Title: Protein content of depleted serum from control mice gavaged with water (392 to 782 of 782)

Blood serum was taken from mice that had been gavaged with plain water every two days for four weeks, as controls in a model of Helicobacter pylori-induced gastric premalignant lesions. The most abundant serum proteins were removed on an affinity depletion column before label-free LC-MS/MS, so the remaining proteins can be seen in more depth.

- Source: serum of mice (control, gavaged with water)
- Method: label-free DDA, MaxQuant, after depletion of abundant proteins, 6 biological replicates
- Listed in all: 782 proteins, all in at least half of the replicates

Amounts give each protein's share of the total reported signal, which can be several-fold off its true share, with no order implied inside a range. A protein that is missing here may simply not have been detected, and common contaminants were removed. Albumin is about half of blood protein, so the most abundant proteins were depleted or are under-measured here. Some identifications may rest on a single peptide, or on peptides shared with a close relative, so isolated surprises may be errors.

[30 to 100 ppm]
- A2m
- Ache
- Actr2
- Adamts13
- Adamtsl2
- Adgrf5
- Ak1
- Akr1b1
- Aldh1a1
- Amy2
- Angptl3
- Apeh
- Arf3
- Arhgap1
- Arpc1b
- Arpc4
- Arrb1
- B4galt1
- Bpifb9a
- C1qb
- C1qtnf3
- Ca3
- Calu
- Capza1
- Capza2
- Capzb
- Casp3
- Cat
- Cd93
- Cdh1
- Cdh13
- Cela2a
- Ces2a
- Ces3a
- Cgref1
- Clec4f
- Clic1
- Cmpk1
- Cndp2
- Cog8
- Col11a2
- Col12a1
- Comp
- Creg1
- Ctsd
- Ctsl
- Cyb5a
- Cycs
- Dhrs11
- Dpp3
- Dpysl2
- Eef1g
- Ehd1
- Ehd3
- Ehd4
- Eif5a
- Enpep
- Erap1
- Erp44
- Ext2
- Extl2
- Fabp3
- Fah
- Fgl1
- Fkbp1a
- Ftl1
- G6pdx
- Ganab
- Gda
- Ghr
- Glod4
- Gm10881
- Got1
- Gp6
- Gpx4
- Gsta4
- Gstm1
- H2-K1
- H2-L
- H6pd
- Heph
- Hexa
- Hexb
- Hgd
- Hint1
- Hpd
- Hpse
- Hsp90aa1
- Ifi30
- Igf1
- Igfbp1
- Igfbp2
- Ighg1
- Ighv3-6
- Igkv12-41
- Il18bp
- Il1r2
- Il6st
- Islr
- Isoc1
- Itga2
- Itgb1
- Jchain
- Klk1
- L1cam
- Lcp1
- Lgals1
- Lgals3bp
- Lims1
- Lpo
- Ltf
- Man2b2
- Mapk1
- Mapk14
- Mapre1
- Mb
- Mcam
- Mdh1
- Mif
- Minpp1
- Msn
- Mstn
- Myl9
- Neo1
- Ngp
- Nme2
- Npepps
- Nrbp1
- Nrp1
- Oxsr1
- P4hb
- Park7
- Pcdh12
- Pde5a
- Pdgfra
- Pdia4
- Pecam1
- Pepd
- Pgam2
- Pgd
- Pgls
- Pgm1
- Pkhd1l1
- Plod1
- Pmel
- Pnpo
- Pon3
- Ppic
- Ppp2r1a
- Prcp
- Prdx4
- Prkar2b
- Prkca
- Psmb10
- Psmb7
- Psmb8
- Psmb9
- Ptpa
- Ptpn11
- Ptprf
- Pygm
- Rab14
- Rab27b
- Rab6a
- Ran
- Rida
- S100a9
- Saa2
- Sell
- Serpinb1a
- Sfn
- Sirpa
- Slc4a1
- Sparc
- Sptan1
- Sri
- Taldo1
- Tfrc
- Tgfb1
- Tgfbi
- Timp3
- Tubb2a
- Tubb5
- Twf2
- Ugp2
- Umod
- Vasn
- Vcp
- Xdh
- Xpnpep1
- Yod1
- Ywhab
- Ywhae
- Zyx

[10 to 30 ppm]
- Acat2
- Aco1
- Actbl2
- Adgre5
- Adh1
- Adsl
- Ahcy
- Alad
- Alcam
- Aldh3a1
- Aldh8a1
- Anxa2
- Ap2b1
- Apoa5
- Arg1
- Arpc5
- Asl
- Atic
- B3GNT2
- Bhmt
- Bpifa1
- Bpifb3
- C1qc
- Camp
- Cand1
- Capg
- Capns1
- Carhsp1
- Cd109
- Cd14
- Cd5l
- Cd84
- Cdc42
- Cdh17
- Ceacam1
- Chil3
- Chit1
- Chst12
- Clca3a1
- Clic4
- Cltc
- Col11a1
- Col5a1
- Colec10
- Colec11
- Cops5
- Coro1c
- Ctrb1
- Ctsc
- Dag1
- Dcps
- Dhdh
- Dkk3
- Dnpep
- Dok2
- Dpp4
- Dsc2
- Dspp
- Dusp3
- Eef1b
- Eef1d
- Eef2
- Enpp5
- F11
- Fabp5
- Fbp1
- Fh
- Fth1
- Fuca1
- Galk1
- Galnt2
- Gdi1
- Ggh
- Glo1
- Glud1
- Gnmt
- Gpc1
- H2ac13
- Hagh
- Hspg2
- Hsph1
- Hyal1
- Hyou1
- Icam2
- Icoslg
- Idh1
- Igfbp5
- Igkc
- Iigp1
- Impa1
- Inf2
- Ipo5
- Isg15
- Itgb2
- Jup
- Kdr
- Kif15
- Kpnb1
- Lamb1
- Lcn2
- Lepr
- Lgmn
- Lpl
- Lta4h
- Ltbp1
- Lyve1
- Man2a1
- Me1
- Met
- Mmp8
- Mmp9
- Mmrn1
- Mogs
- Mpo
- Mrc1
- Mthfd1
- Myh4
- Naprt
- Nid1
- Nptn
- Nucb1
- Oaf
- Pafah1b1
- Pafah1b2
- Pcmt1
- Pcsk9
- Pdgfrb
- Pdia6
- Pdlim7
- Pdxk
- Pea15
- Pfkm
- Pgm2
- Pigr
- Plod3
- Plxnd1
- Pm20d1
- Pnp
- Ppib
- Ppp1ca
- Prep
- Prg4
- Prkcsh
- Procr
- Prune1
- Psme1
- Pxdn
- Pygb
- Pygl
- Rab10
- Rab1b
- Rab5c
- Rab7a
- Ranbp1
- Rarres2
- Reln
- Retnlg
- Rnase4
- Rnh1
- S100a6
- Selenbp2
- Selp
- Sema4b
- Serpinb2
- Sh3bgrl
- Sh3bgrl2
- Shmt1
- Slc3a2
- Spint1
- Spp1
- Sptbn1
- St13
- Stom
- Stxbp2
- Syk
- Tbca
- Thop1
- Tmem132c
- Ttll12
- Tuba1c
- Twf1
- Uap1l1
- Ubash3b
- Uroc1
- Vapa
- Vat1
- Ywhag
- Ywhah
- Ywhaq

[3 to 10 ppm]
- Bpifb1
- Diaph1
- Dsp
- Fasn
- Gnb1
- Mpp1
- Tf
- Tkfc